Mus musculus Amot, Angiomotin

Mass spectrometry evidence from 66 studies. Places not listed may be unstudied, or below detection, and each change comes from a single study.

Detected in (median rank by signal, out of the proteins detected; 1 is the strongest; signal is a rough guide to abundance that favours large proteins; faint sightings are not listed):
  spinal cord neural stem cells — #680 of 5400 (1 study)
  embryo — #1000 of 5700 (1 study)
  podocytes — #1600 of 7400 (1 study)
  pluripotent stem cells — #1700 of 7000 (1 study)
  mast cells — #2200 of 6600 (1 study)
  fibroblasts — #2600 of 7900 (1 study)
  neural stem cells — #1800 of 3400 (1 study)
  head — #2400 of 5800 (1 study)
  posterior presomitic mesoderm — #3000 of 7400 (1 study)
  kidney medullary cells — #2400 of 4200 (1 study)
  glomeruli — #3600 of 9700 (1 study)
  spermatogonia — #3200 of 7300 (1 study)
  immortalized bone marrow-derived macrophages — #2700 of 5100 (1 study)
  embryonic fibroblasts — #3400 of 7300 (8 studies, middle half 2800 to 4400)
  hippocampus — #3000 of 5700 (4 studies, 800 to 4400)
  brain — #3600 of 8000 (6 studies, 3300 to 5800)
  glomerulus — #3500 of 7400 (2 studies, 2900 to 4100)
  striatum — #3600 of 7800 (3 studies, 1700 to 4300)
  small cell lung cancer cells — #3200 of 5700 (1 study)
  femur — #3400 of 6200 (1 study)
  cerebellum — #3700 of 6600 (3 studies, 3100 to 4900)
  kidney glomerulus — #4300 of 8800 (1 study)
  liver — #4000 of 7200 (4 studies, 2400 to 4600)
  pelvis — #3700 of 6100 (1 study)
  cerebral cortex — #4100 of 7500 (2 studies, 3900 to 4200)
  skeletal muscle — #3700 of 6100 (2 studies, 2500 to 5000)
  kidney — #4300 of 8200 (2 studies, 3800 to 4800)
  cortical neurons — #4500 of 8600 (1 study)
  forebrain — #4300 of 7600 (1 study)
  thalamus — #4800 of 8800 (1 study)
  astrocytes — #4100 of 6200 (1 study)
  large intestine — #4400 of 7300 (1 study)
  forearm bone — #4200 of 6400 (1 study)
  anterior presomitic mesoderm — #4600 of 7500 (1 study)
  spinal cord — #4400 of 6900 (1 study)
  brain endothelial cells — #4500 of 7200 (1 study)
  prefrontal cortex — #4400 of 6400 (1 study)
  somites — #5100 of 7500 (1 study)
  stomach — #4900 of 7100 (1 study)

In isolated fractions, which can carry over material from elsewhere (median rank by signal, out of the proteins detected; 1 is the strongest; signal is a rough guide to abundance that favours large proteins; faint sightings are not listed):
  striatum, synaptosomes — #1500 of 7800 (1 study)

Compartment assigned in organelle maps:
  actin-binding proteins (UniProt gives cell junction and tight junction) — cortical neurons

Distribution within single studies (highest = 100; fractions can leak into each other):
  posterior presomitic mesoderm 100, anterior presomitic mesoderm 31, somites 22

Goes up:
  FOXO inhibitor vs none, both under mTOR inhibitor for 5 days, in single pre-implantation mouse embryos: 4× (n=4)
  FOXO inhibitor vs none, both with L-carnitine under mTOR inhibitor for 5 days, in single pre-implantation mouse embryos: 3.5× (n=5)
  D-alpha-hydroxybutyrate vs control, in activated CD8+ T cells isolated from spleen and lymph nodes of mice: quantified only in DAHB (n=3)
  120 h vs 0 h, in mouse embryonic stem cell-derived gastruloids: 2.6× (n=3)
  wild-type Citrobacter rodentium infection vs uninfected, in intestinal epithelial cells isolated from the colon of mice: 1.5× (n=2)
  CCl4 vs olive oil control, in liver of male C57BL/6 mice: 1.8× (n=3)
  osmotic stress (sucrose 450 mosm/L, 24 h) vs control medium, both Bpgm knockdown, in mouse embryonic fibroblast (MEF) cells: 2.2× (n=5)
  early pachytene vs zygotene spermatocytes, in sorted male germ cells from mouse testis: 3× (n=3)

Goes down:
  Compound 27 Elovl1 inhibitor (5 days) vs vehicle, in cytoplasmic fraction of bone marrow cells from INR leukemic mice co-cultured with bone marrow endothelial cells: 1.6× (n=3)
  DSS colitis day 10 vs healthy, in decellularized extracellular matrix of colon from mice: 2.7× (n=5)
  200 nM halofuginone (5 h) vs untreated, in eIF2α S/S cells, in mouse embryonic fibroblasts with wild-type eIF2α (S/S): 1.5× (n=2)
  NPLC0393 vs no NPLC0393, both with CCl4, in liver of male C57BL/6 mice: 1.6× (n=3)
  postnatal day 5 vs day 2, in oocytes isolated from mouse ovaries: 2.9× (n=6)

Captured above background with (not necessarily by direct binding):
  astrocyte TurboID pull-down vs tdTomato control pull-down, both PBS-injected, in streptavidin pull-downs of biotinylated proteins from cortex of adult mice with astrocyte-specific AAV expression: 7.2× (n=3)
  astrocyte TurboID pull-down vs tdTomato control pull-down, both LPS-injected, in streptavidin pull-downs of biotinylated proteins from cortex of adult mice with astrocyte-specific AAV expression: 14× (n=3)
  astrocyte TurboID endfoot pull-down vs tdTomato control pull-down, both LPS-injected, in streptavidin pull-downs of biotinylated proteins from isolated cortical blood vessels of adult mice with astrocyte-specific AAV expression: quantified only in TurboID LPS (n=3)
  Homer1 turboID vs cytosolic turboID, in streptavidin pull-downs of biotinylated proteins from mouse cortical neurons: 2.5× (n=2)
  Homer1 intrabody-TurboID vs control TurboID, in biotinylated proteins captured from hippocampal CA1 pyramidal neurons of mice: 10× (n=4)
  BMAL1 pull-down vs IgG control, with benzonase, in benzonase-treated chromatin immunoprecipitates from formaldehyde-crosslinked liver of C57BL/6N mice: quantified only in BMAL1 (n=4)
  3XFLAG-YAP pull-down vs 3XFLAG-Ruby pull-down, in anti-FLAG pull-downs from conditionally immortalized mouse podocytes (hsMPs) expressing 3XFLAG-tagged protein: 25× (n=5)

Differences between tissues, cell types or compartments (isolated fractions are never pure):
  kidney vs brain, in Mus musculus: 1.6× lower (n=2)
  liver vs brain, in Mus musculus: 1.5× lower (n=2)
  posterior PSM vs anterior PSM, in Mus musculus: 3.2× higher (n=3)

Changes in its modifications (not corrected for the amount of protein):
  S311 phosphorylation (Q8VHG2): HBSS starvation (1 h) vs fed DMEM, in ULK1-re-expressing cells, in ULK1/ULK2 double knockout mouse embryonic fibroblasts: 1.7× higher (n=5)
  S693 phosphorylation (Q8VHG2): HBSS starvation (1 h) vs fed DMEM, in ULK1-re-expressing cells, in ULK1/ULK2 double knockout mouse embryonic fibroblasts: 2.7× higher (n=5)
  S693 phosphorylation (Q8VHG2): etoposide (0.5 µM, 4 h) vs untreated, in mouse embryonic stem cells grown in SILAC medium: 2.2× lower (n=2)
  Y119 phosphotyrosine (Q8VHG2): Fgfr2 lacking exon 18 vs full-length Fgfr2, in mouse NMuMG mammary epithelial cells stably expressing the indicated construct: 1.6× higher (n=3)
  Y506 phosphotyrosine (Q8VHG2): Fgfr2 lacking exon 18 vs full-length Fgfr2, in mouse NMuMG mammary epithelial cells stably expressing the indicated construct: 1.9× higher (n=3)